# Drosophila melanogaster Dmel\CG42258 RE29468p

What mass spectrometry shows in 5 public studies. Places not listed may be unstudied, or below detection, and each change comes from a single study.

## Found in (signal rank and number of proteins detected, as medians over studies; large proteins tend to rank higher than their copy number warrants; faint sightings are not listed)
* head: no. 1100 of 4600 (2 studies, 970 to 1300)
* larva: no. 2400 of 5100 (2 studies, 1800 to 3000)
* prepupa: no. 3700 of 6900 (1 study)

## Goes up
* indirect flight muscles of adult Drosophila melanogaster; salm knockdown vs wild type: 1.6× (n=2)

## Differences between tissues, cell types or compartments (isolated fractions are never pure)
* Drosophila melanogaster; jump muscle vs flight muscle: 1.9× higher (n=2)